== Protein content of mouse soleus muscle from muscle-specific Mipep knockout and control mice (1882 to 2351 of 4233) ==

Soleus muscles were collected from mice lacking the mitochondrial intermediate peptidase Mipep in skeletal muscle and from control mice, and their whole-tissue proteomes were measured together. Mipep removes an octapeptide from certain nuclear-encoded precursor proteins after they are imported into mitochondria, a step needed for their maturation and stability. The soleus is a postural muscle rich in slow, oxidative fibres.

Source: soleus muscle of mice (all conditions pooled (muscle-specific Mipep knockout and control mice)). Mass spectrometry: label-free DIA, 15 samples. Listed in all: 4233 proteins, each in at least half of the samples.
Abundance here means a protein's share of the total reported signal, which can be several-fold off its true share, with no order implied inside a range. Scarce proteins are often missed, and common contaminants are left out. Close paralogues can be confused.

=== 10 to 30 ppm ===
Gene name	Description
A1bg	Alpha-1B-glycoprotein
Abce1	ATP-binding cassette sub-family E member 1
Abcf1	ATP-binding cassette sub-family F member 1
Abcf2	ATP-binding cassette sub-family F member 2
Abra	Actin-binding Rho-activating protein
Abracl	Costars family protein ABRACL
Acaca	Acetyl-CoA carboxylase 1
Acat2	Acetyl-CoA acetyltransferase, cytosolic
Acot7	Cytosolic acyl coenzyme A thioester hydrolase
Actl6a	Actin-like protein 6A
Ado	2-aminoethanethiol dioxygenase
Adprs	ADP-ribosylhydrolase ARH3
Afdn	Afadin
Ahcyl2/Ahcyl1	Putative adenosylhomocysteinase 3
Aip	AH receptor-interacting protein
Akt1	RAC-alpha serine/threonine-protein kinase
Aldh3a2	Aldehyde dehydrogenase family 3 member A2
Aldh9a1	4-trimethylaminobutyraldehyde dehydrogenase
Alpk3	Alpha-protein kinase 3
Ambp	Protein AMBP
Ano10	Anoctamin-10
Antkmt	Adenine nucleotide translocase lysine N-methyltransferase
Ap1g1	AP-1 complex subunit gamma-1
Ap1m1	AP-1 complex subunit mu-1
Ap2a1	AP-2 complex subunit alpha-1
Ap2s1	AP-2 complex subunit sigma
Appl1	DCC-interacting protein 13-alpha
Arf5	ADP-ribosylation factor 5
Arf6	ADP-ribosylation factor 6
Arhgap1	Rho GTPase-activating protein 1
Arl1	ADP-ribosylation factor-like protein 1
Armc10	Armadillo repeat-containing protein 10
Arpp19	cAMP-regulated phosphoprotein 19
Asah1	Acid ceramidase
Atox1	Copper transport protein ATOX1
Atp1b4	Protein ATP1B4
Atp5if1	ATPase inhibitor, mitochondrial
Atp6v0d1	V-type proton ATPase subunit d 1
Atp6v1g1	V-type proton ATPase subunit G 1
Atxn10	Ataxin-10
B2m	Beta-2-microglobulin
Babam1	BRISC and BRCA1-A complex member 1
Bag6	Large proline-rich protein BAG6
Bcap31	B-cell receptor-associated protein 31
Bles03	UPF0696 protein C11orf68 homolog
Bnip1	Vesicle transport protein SEC20
Bola1	BolA-like protein 1
Bola2	BolA-like protein 2
Borcs5	BLOC-1-related complex subunit 5
Bub3	Mitotic checkpoint protein BUB3
C4b	Complement C4-B
C5	Complement C5
Cadm4	Cell adhesion molecule 4
Card19	Caspase recruitment domain-containing protein 19
Cbr3	Carbonyl reductase [NADPH] 3
Cbx1	Chromobox protein homolog 1
Ccdc124	Coiled-coil domain-containing protein 124
Ccdc127	Coiled-coil domain-containing protein 127
Ccdc51	Mitochondrial potassium channel
Cd151	CD151 antigen
Cd163	Scavenger receptor cysteine-rich type 1 protein M130
Cd300lg	CMRF35-like molecule 9
Cdk5	Cyclin-dependent kinase 5
Chil3	Chitinase-like protein 3
Chmp2a	Charged multivesicular body protein 2a
Clint1	Clathrin interactor 1
Clpb	Mitochondrial disaggregase
Clta	Clathrin light chain A
Cmc1	COX assembly mitochondrial protein homolog
Cnn1	Calponin-1
Cnn3	Calponin-3
Col6a6	Collagen alpha-6(VI) chain
Comtd1	Catechol O-methyltransferase domain-containing protein 1
Cope	Coatomer subunit epsilon
Copg1	Coatomer subunit gamma-1
Coro1a	Coronin-1A
Cox15	Heme A synthase COX15
Cox16	Cytochrome c oxidase assembly protein COX16 homolog, mitochondrial
Cox20	Cytochrome c oxidase assembly protein COX20, mitochondrial
Cox7a2l	Cytochrome c oxidase subunit 7A2-like, mitochondrial
Cr1l	Complement component receptor 1-like protein
Creg1	Protein CREG1
Cryl1	Lambda-crystallin homolog
Csde1	Cold shock domain-containing protein E1
Csnk1a1	Casein kinase I isoform alpha
Cstb	Cystatin-B
Ctnnd1	Catenin delta-1
Cul1	Cullin-1
Cul2	Cullin-2
Cul3	Cullin-3
Cyria/Cyrib	CYFIP-related Rac1 interactor A
Dad1	Dolichyl-diphosphooligosaccharide--protein glycosyltransferase subunit DAD1
Dcaf7	DDB1- and CUL4-associated factor 7
Dcaf8	DDB1- and CUL4-associated factor 8
Dctn4	Dynactin subunit 4
Dctn6	Dynactin subunit 6
Dcun1d2	DCN1-like protein 2
Ddx17	Probable ATP-dependent RNA helicase DDX17
Ddx19a	ATP-dependent RNA helicase DDX19A
Ddx42	ATP-dependent RNA helicase DDX42
Dennd4b	DENN domain-containing protein 4B
Derl1	Derlin-1
Dhrs1	Dehydrogenase/reductase SDR family member 1
Dhrs7b	Dehydrogenase/reductase SDR family member 7B
Dhx9	ATP-dependent RNA helicase A
Dlg1	Disks large homolog 1
Dnajb2	DnaJ homolog subfamily B member 2
Dnajb5	DnaJ homolog subfamily B member 5
Dnajc19	Mitochondrial import inner membrane translocase subunit TIM14
Dnajc30	DnaJ homolog subfamily C member 30, mitochondrial
Dpp4	Dipeptidyl peptidase 4
Drap1	Dr1-associated corepressor
Dusp28	Dual specificity phosphatase 28
Echdc1	Ethylmalonyl-CoA decarboxylase
Ecpas	Proteasome adapter and scaffold protein ECM29
Eef1e1	Eukaryotic translation elongation factor 1 epsilon-1
Efhd2	EF-hand domain-containing protein D2
Eif3d	Eukaryotic translation initiation factor 3 subunit D
Eif3h	Eukaryotic translation initiation factor 3 subunit H
Eif4a3	Eukaryotic initiation factor 4A-III
Eif4g2	Eukaryotic translation initiation factor 4 gamma 2
Emc2	ER membrane protein complex subunit 2
Emilin1	EMILIN-1
Eml1	Echinoderm microtubule-associated protein-like 1
Enpep	Glutamyl aminopeptidase
Epb41	Protein 4.1
Epm2aip1	EPM2A-interacting protein 1
Eps15	Epidermal growth factor receptor substrate 15
Eps15l1	Epidermal growth factor receptor substrate 15-like 1
Ergic1	Endoplasmic reticulum-Golgi intermediate compartment protein 1
Erlin2	Erlin-2
Esyt2	Extended synaptotagmin-2
Ewsr1	RNA-binding protein EWS
Fam114a2	Protein FAM114A2
Fam136a	Protein FAM136A
Fam98a	Protein FAM98A
Fbxo40	F-box only protein 40
Fbxo6	F-box only protein 6
Fcgrt	IgG receptor FcRn large subunit p51
Fdps	Farnesyl pyrophosphate synthase
Fhod1	FH1/FH2 domain-containing protein 1
Fitm2	Acyl-coenzyme A diphosphatase FITM2
Fkbp4	Peptidyl-prolyl cis-trans isomerase FKBP4
Flad1	FAD synthase
Fmo2	Dimethylaniline monooxygenase [N-oxide-forming] 2
Fnta	Protein farnesyltransferase/geranylgeranyltransferase type-1 subunit alpha
Fscn1	Fascin
Fyco1	FYVE and coiled-coil domain-containing protein 1
G3bp2	Ras GTPase-activating protein-binding protein 2
Galk1	Galactokinase
Galt	Galactose-1-phosphate uridylyltransferase
Gcat	2-amino-3-ketobutyrate coenzyme A ligase, mitochondrial
Gclm	Glutamate--cysteine ligase regulatory subunit
Gcn1	Stalled ribosome sensor GCN1
Gfus	GDP-L-fucose synthase
Ggct	Gamma-glutamylcyclotransferase
Gimap4	GTPase IMAP family member 4
Git2	ARF GTPase-activating protein GIT2
Glg1	Golgi apparatus protein 1
Gltp	Glycolipid transfer protein
Gmppb	Mannose-1-phosphate guanylyltransferase catalytic subunit beta
Gna11	Guanine nucleotide-binding protein subunit alpha-11
Gna13	Guanine nucleotide-binding protein subunit alpha-13
Gns	N-acetylglucosamine-6-sulfatase
Gpc1	Glypican-1
Grsf1	G-rich sequence factor 1
Gstm4	Glutathione S-transferase Mu 4
H2-D1	H-2 class I histocompatibility antigen, D-B alpha chain
H2-Q10	H-2 class I histocompatibility antigen, Q10 alpha chain
Hbb-y	Hemoglobin subunit epsilon-Y2
Hdlbp	Vigilin
Hikeshi	Protein Hikeshi
Hmcn2	Hemicentin-2
Hmga1	High mobility group protein HMG-I/HMG-Y
Hmgcs1	Hydroxymethylglutaryl-CoA synthase, cytoplasmic
Hnrnpul1	Heterogeneous nuclear ribonucleoprotein U-like protein 1
Homer1	Homer protein homolog 1
Homer2	Homer protein homolog 2
Hras	GTPase HRas
Hspa2	Heat shock-related 70 kDa protein 2
Hyou1	Hypoxia up-regulated protein 1
Icam2	Intercellular adhesion molecule 2
Igbp1	Immunoglobulin-binding protein 1
Igkv6-17	Immunoglobulin kappa chain variable 6-17
Ilf3	Interleukin enhancer-binding factor 3
Impdh2	Inosine-5'-monophosphate dehydrogenase 2
Inhca	Inhibitor of carbonic anhydrase
Inpp5f	Phosphatidylinositide phosphatase SAC2
Irgm1	Immunity-related GTPase family M protein 1
Itgav	Integrin alpha-V
Itih5	Inter-alpha-trypsin inhibitor heavy chain H5
Itsn1	Intersectin-1
Kctd12	BTB/POZ domain-containing protein KCTD12
Klc1	Kinesin light chain 1
Lactb	Serine beta-lactamase-like protein LACTB, mitochondrial
Larp1	La-related protein 1
Lars2	Probable leucine--tRNA ligase, mitochondrial
Lclat1	Lysocardiolipin acyltransferase 1
Lemd2	LEM domain-containing protein 2
Lgalsl	Galectin-related protein
Lima1	LIM domain and actin-binding protein 1
Lims2/Lims1	LIM and senescent cell antigen-like-containing domain protein 2
Lin7c	Protein lin-7 homolog C
Lipe	Hormone-sensitive lipase
Lnpep	Leucyl-cystinyl aminopeptidase
Lox	Protein-lysine 6-oxidase
Lpcat3	Lysophospholipid acyltransferase 5
Lpp	Lipoma-preferred partner homolog
Lrba	Lipopolysaccharide-responsive and beige-like anchor protein
Lrrc2	Leucine-rich repeat-containing protein 2
Lrrc39	Leucine-rich repeat-containing protein 39
Lsm14a	Protein LSM14 homolog A
Lsm4	U6 snRNA-associated Sm-like protein LSm4
Lsm6	U6 snRNA-associated Sm-like protein LSm6
Lyrm7	Complex III assembly factor LYRM7
Lztfl1	Leucine zipper transcription factor-like protein 1
M6pr	Cation-dependent mannose-6-phosphate receptor
Magoh	Protein mago nashi homolog
Map2k3	Dual specificity mitogen-activated protein kinase kinase 3
Map2k4	Dual specificity mitogen-activated protein kinase kinase 4
Map7	Ensconsin
Mapkapk2	MAP kinase-activated protein kinase 2
Mbl2	Mannose-binding protein C
Mbnl1	Muscleblind-like protein 1
Mcat	Malonyl-CoA-acyl carrier protein transacylase, mitochondrial
Mff	Mitochondrial fission factor
Mlec	Malectin
Mlf1	Myeloid leukemia factor 1
Mlf2	Myeloid leukemia factor 2
Mmgt1	ER membrane protein complex subunit 5
Mocs3	Adenylyltransferase and sulfurtransferase MOCS3
Mpp1	55 kDa erythrocyte membrane protein
Mrc1	Macrophage mannose receptor 1
Mrpl1	Large ribosomal subunit protein uL1m
Mrpl10	Large ribosomal subunit protein uL10m
Mrpl14	Large ribosomal subunit protein uL14m
Mrpl15	Large ribosomal subunit protein uL15m
Mrpl22	Large ribosomal subunit protein uL22m
Mrpl24	Large ribosomal subunit protein uL24m
Mrpl3	Large ribosomal subunit protein uL3m
Mrpl37	Large ribosomal subunit protein mL37
Mrpl39	Large ribosomal subunit protein mL39
Mrpl4	Large ribosomal subunit protein uL4m
Mrpl40	Large ribosomal subunit protein mL40
Mrpl47	Large ribosomal subunit protein uL29m
Mrpl9	Large ribosomal subunit protein bL9m
Mrps10	Small ribosomal subunit protein uS10m
Mrps11	Small ribosomal subunit protein uS11m
Mrps14	Small ribosomal subunit protein uS14m
Mrps18b	Small ribosomal subunit protein mS40
Mrps21	Small ribosomal subunit protein bS21m
Mrps25	Small ribosomal subunit protein mS25
Mrps5	Small ribosomal subunit protein uS5m
Mrps9	Small ribosomal subunit protein uS9m
Msrb2	Methionine-R-sulfoxide reductase B2, mitochondrial
mt-Nd2	NADH-ubiquinone oxidoreductase chain 2
Mtch1	Mitochondrial carrier homolog 1
Mtdh	Protein LYRIC
Mtpap	Poly(A) RNA polymerase, mitochondrial
Mydgf	Myeloid-derived growth factor
Myg1	MYG1 exonuclease
Myh7b	Myosin-7B
Myof	Myoferlin
Naa50	N-alpha-acetyltransferase 50
Naalad2	N-acetylated-alpha-linked acidic dipeptidase 2
Nadk2	NAD kinase 2, mitochondrial
Nans	N-acetylneuraminate-9-phosphate synthase
Ncf1	Neutrophil cytosol factor 1
Ndufaf1	Complex I intermediate-associated protein 30, mitochondrial
Ndufaf5	Arginine-hydroxylase NDUFAF5, mitochondrial
Ndufaf7	Protein arginine methyltransferase NDUFAF7, mitochondrial
Nek7	Serine/threonine-protein kinase Nek7
Nek9	Serine/threonine-protein kinase Nek9
Nes	Nestin
Neu2	Sialidase-2
Nhlrc2	NHL repeat-containing protein 2
Nif3l1	NIF3-like protein 1
Nit1	Deaminated glutathione amidase
Nploc4	Nuclear protein localization protein 4 homolog
Nt5c3b	7-methylguanosine phosphate-specific 5'-nucleotidase
Nt5dc3	5'-nucleotidase domain-containing protein 3
Nudt21	Cleavage and polyadenylation specificity factor subunit 5
Nudt3	Diphosphoinositol polyphosphate phosphohydrolase 1
Nup93	Nuclear pore complex protein Nup93
Oma1	Metalloendopeptidase OMA1, mitochondrial
Orm1	Alpha-1-acid glycoprotein 1
Osbp	Oxysterol-binding protein 1
Otud6b	Deubiquitinase OTUD6B
Oxa1l	Mitochondrial inner membrane protein OXA1L
Oxnad1	Oxidoreductase NAD-binding domain-containing protein 1
P01644	Ig kappa chain V-V region HP R16.7
Pabpn1	Polyadenylate-binding protein 2
Pak2	Serine/threonine-protein kinase PAK 2
Palm	Paralemmin-1
Pank4	4'-phosphopantetheine phosphatase
Parp3	Protein mono-ADP-ribosyltransferase PARP3
Pbdc1	Protein PBDC1
Pcp4l1	Purkinje cell protein 4-like protein 1
Pdcd6	Programmed cell death protein 6
Pdia4	Protein disulfide-isomerase A4
Pecr	Peroxisomal trans-2-enoyl-CoA reductase
Pef1	Peflin
Pex14	Peroxisomal membrane protein PEX14
Pfdn6	Prefoldin subunit 6
Pfkfb1	6-phosphofructo-2-kinase/fructose-2,6-bisphosphatase 1
Pgm2	Phosphopentomutase
Pgm3	Phosphoacetylglucosamine mutase
Phgdh	D-3-phosphoglycerate dehydrogenase
Phyhd1	Phytanoyl-CoA dioxygenase domain-containing protein 1
Plcd1	1-phosphatidylinositol 4,5-bisphosphate phosphodiesterase delta-1
Pon2	Serum paraoxonase/arylesterase 2
Ppcs	Phosphopantothenate--cysteine ligase
Ppic	Peptidyl-prolyl cis-trans isomerase C
Ppih	Peptidyl-prolyl cis-trans isomerase H
Ppme1	Protein phosphatase methylesterase 1
Ppp1cc	Serine/threonine-protein phosphatase PP1-gamma catalytic subunit
Ppp1r12a	Protein phosphatase 1 regulatory subunit 12A
Ppp1r14c	Protein phosphatase 1 regulatory subunit 14C
Ppp2r3d	Serine/threonine-protein phosphatase 2A regulatory subunit B'' subunit delta
Ppp2r5e	Serine/threonine-protein phosphatase 2A 56 kDa regulatory subunit epsilon isoform
Prkaa2	5'-AMP-activated protein kinase catalytic subunit alpha-2
Prkab2	5'-AMP-activated protein kinase subunit beta-2
Prkag1	5'-AMP-activated protein kinase subunit gamma-1
Prorsd1	Prolyl-tRNA synthetase associated domain-containing protein 1
Prpf19	Pre-mRNA-processing factor 19
Prpf8	Pre-mRNA-processing-splicing factor 8
Prrc1	Protein PRRC1
Psat1	Phosphoserine aminotransferase
Psme3	Proteasome activator complex subunit 3
Ptgis	Prostacyclin synthase
Ptrhd1	Putative peptidyl-tRNA hydrolase PTRHD1
Pxmp2	Peroxisomal membrane protein 2
Pycr3	Pyrroline-5-carboxylate reductase 3
Pym1	Partner of Y14 and mago
Q8WUR0	Protein C19orf12 homolog
Q91V76	Ester hydrolase C11orf54 homolog
Qrsl1	Glutamyl-tRNA(Gln) amidotransferase subunit A, mitochondrial
Rab3gap1	Rab3 GTPase-activating protein catalytic subunit
Rab5c	Ras-related protein Rab-5C
Rabggta	Geranylgeranyl transferase type-2 subunit alpha
Rala	Ras-related protein Ral-A
Ralb	Ras-related protein Ral-B
Raly	RNA-binding protein Raly
Ranbp2	E3 SUMO-protein ligase RanBP2
Rasip1	Ras-interacting protein 1
Rbbp7	Histone-binding protein RBBP7
Rbm8a	RNA-binding protein 8A
Rbp1	Retinol-binding protein 1
Rbp4	Retinol-binding protein 4
Rcc1	Regulator of chromosome condensation
Rcc2	Protein RCC2
Rcn2	Reticulocalbin-2
Rdh14	Retinol dehydrogenase 14
Rheb	GTP-binding protein Rheb
Rhog	Rho-related GTP-binding protein RhoG
Rilp	Rab-interacting lysosomal protein
Rilpl1	RILP-like protein 1
Rmnd1	Required for meiotic nuclear division protein 1 homolog
Rnf123	E3 ubiquitin-protein ligase RNF123
Rpe	Ribulose-phosphate 3-epimerase
Rpl29	Large ribosomal subunit protein eL29
Rps6ka1/Rps6ka3	Ribosomal protein S6 kinase alpha-1
Rras2	Ras-related protein R-Ras2
Rufy3	Protein RUFY3
Ruvbl2	RuvB-like 2
S100a1	Protein S100-A1
S100a13	Protein S100-A13
Safb	Scaffold attachment factor B1
Samd4a	Protein Smaug homolog 1
Sars2	Serine--tRNA ligase, mitochondrial
Sbspon	Somatomedin-B and thrombospondin type-1 domain-containing protein
Scarb2	Lysosome membrane protein 2
Scn4b	Sodium channel regulatory subunit beta-4
Scrn2	Secernin-2
Sec11a	Signal peptidase complex catalytic subunit SEC11A
Selenof	Selenoprotein F
Sephs1	Selenide, water dikinase 1
Septin11	Septin-11
Septin8	Septin-8
Septin9	Septin-9
Serpina3n	Serine protease inhibitor A3N
Serpind1	Heparin cofactor 2
Setd7	Histone-lysine N-methyltransferase SETD7
Sf3b1	Splicing factor 3B subunit 1
Sh3bgrl	Adapter Sh3bgrl
Slc1a5	Neutral amino acid transporter B(0)
Slc25a13	Electrogenic aspartate/glutamate antiporter SLC25A13, mitochondrial
Slc25a24	Mitochondrial adenyl nucleotide antiporter SLC25A24
Slc30a9	Proton-coupled zinc antiporter SLC30A9, mitochondrial
Slc3a2	Amino acid transporter heavy chain SLC3A2
Slk	STE20-like serine/threonine-protein kinase
Snap23	Synaptosomal-associated protein 23
Snrnp70	U1 small nuclear ribonucleoprotein 70 kDa
Snrpb/Snrpn	Small nuclear ribonucleoprotein-associated protein B
Snrpg	Small nuclear ribonucleoprotein G
Snx27	Sorting nexin-27
Sorbs3	Vinexin
Sparc	SPARC
Spart	Spartin
Spcs2	Signal peptidase complex subunit 2
Spg7	Mitochondrial inner membrane m-AAA protease component paraplegin
Spta1	Spectrin alpha chain, erythrocytic 1
Sri	Sorcin
Srm	Spermidine synthase
Srp54	Signal recognition particle subunit SRP54
Srp68	Signal recognition particle subunit SRP68
Ssb	Lupus La protein homolog
Ssr4	Translocon-associated protein subunit delta
Stat3	Signal transducer and activator of transcription 3
Stat5a/Stat5b	Signal transducer and activator of transcription 5A
Stub1	E3 ubiquitin-protein ligase CHIP
Sult1a1	Sulfotransferase 1A1
Supv3l1	ATP-dependent RNA helicase SUPV3L1, mitochondrial
Surf1	Surfeit locus protein 1
Susd2	Sushi domain-containing protein 2
Sync	Syncoilin
Syne2	Nesprin-2
Tapt1	Transmembrane anterior posterior transformation protein 1
Tars3	Threonine--tRNA ligase 2, cytoplasmic
Tbcel	Tubulin-specific chaperone cofactor E-like protein
Tcea1	Transcription elongation factor A protein 1
Tefm	Transcription elongation factor, mitochondrial
Tfeb	Transcription factor EB
Tfrc	Transferrin receptor protein 1
Thtpa	Thiamine-triphosphatase
Timm29	Mitochondrial import inner membrane translocase subunit Tim29
Tiprl	TIP41-like protein
Tjp1	Tight junction protein 1
Tm9sf2	Transmembrane 9 superfamily member 2
Tmed1	Transmembrane emp24 domain-containing protein 1
Tmem143	Transmembrane protein 143
Tmem201	Transmembrane protein 201
Tmem223	Transmembrane protein 223
Tmx3	Protein disulfide-isomerase TMX3
Tns2	Tensin-2
Tns3/Tns2	Tensin-3
Tom1l2	TOM1-like protein 2
Tomm34	Mitochondrial import receptor subunit TOM34
Tpr	Nucleoprotein TPR
Tpsb2	Tryptase beta-2
Trappc9	Trafficking protein particle complex subunit 9
Trmt10c	tRNA methyltransferase 10 homolog C
Trmt112	Multifunctional methyltransferase subunit TRM112-like protein
Tstd3	Thiosulfate sulfurtransferase/rhodanese-like domain-containing protein 3
Ttc19	Tetratricopeptide repeat protein 19, mitochondrial
Txndc17	Thioredoxin domain-containing protein 17
Txnrd2	Thioredoxin reductase 2, mitochondrial
Ubap2l	Ubiquitin-associated protein 2-like
Ube3a	Ubiquitin-protein ligase E3A
Ubl4a	Ubiquitin-like protein 4A
Ubl5	Ubiquitin-like protein 5
Ubqln2	Ubiquilin-2
Ubr4	E3 ubiquitin-protein ligase UBR4
Ubxn4	UBX domain-containing protein 4
Uchl5	Ubiquitin carboxyl-terminal hydrolase isozyme L5
Ufl1	E3 UFM1-protein ligase 1
Upf1	Regulator of nonsense transcripts 1
Uqcc2	Ubiquinol-cytochrome c reductase complex assembly factor 2
Uqcr11	Cytochrome b-c1 complex subunit 10
Usp13	Ubiquitin carboxyl-terminal hydrolase 13
Usp15	Ubiquitin carboxyl-terminal hydrolase 15
Vbp1	Prefoldin subunit 3
Vps13c	Intermembrane lipid transfer protein VPS13C
Vps26b	Vacuolar protein sorting-associated protein 26B
Vps28	Vacuolar protein sorting-associated protein 28 homolog
Vps45	Vacuolar protein sorting-associated protein 45
Xpo1	Exportin-1
Zbtb8os	Protein archease
Zmpste24	CAAX prenyl protease 1 homolog
Zyx	Zyxin